**Pseudomonas aeruginosa Large ribosomal subunit protein bL20 (rplT)**

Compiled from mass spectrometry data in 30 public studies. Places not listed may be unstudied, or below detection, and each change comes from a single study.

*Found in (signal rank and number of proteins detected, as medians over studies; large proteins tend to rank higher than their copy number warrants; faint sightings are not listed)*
- cultured cells (Pseudomonas aeruginosa with Pseudomonas phage phiKZ)  #38 of 3000 (2 studies, 15 to 60)
- intracellular in epithelial cells (Pseudomonas aeruginosa with Homo sapiens)  #71 of 4200 (1 study)
- cultured cells  #150 of 2400 (23 studies, middle half 88 to 240)
- cultured cells (Pseudomonas aeruginosa with Pseudomonas phage WCHPA-P1)  #520 of 3400 (1 study)

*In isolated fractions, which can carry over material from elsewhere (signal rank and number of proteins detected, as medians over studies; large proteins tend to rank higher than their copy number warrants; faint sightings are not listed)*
- cultured cells, membranes  #18 of 2000 (2 studies, 7 to 29)
- cultured cells, extracellular vesicles  #36 of 1500 (2 studies, 25 to 47)
- cultured cells, soluble fraction  #56 of 2200 (1 study)
- cultured cells, polyphosphate granule-enriched pellet  #190 of 720 (1 study)

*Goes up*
- nutrient-replete growth vs 48 h nitrogen starvation [Pseudomonas aeruginosa UCBPP-PA14 cells in MOPS minimal medium]: 3.3-fold (n=4)

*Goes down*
- 6 h vs 1 h of growth [Pseudomonas aeruginosa PA14 liquid cultures]: 3.5-fold (n=4)
- 10 h vs 1 h of growth [Pseudomonas aeruginosa PA14 liquid cultures]: 3.7-fold (n=4)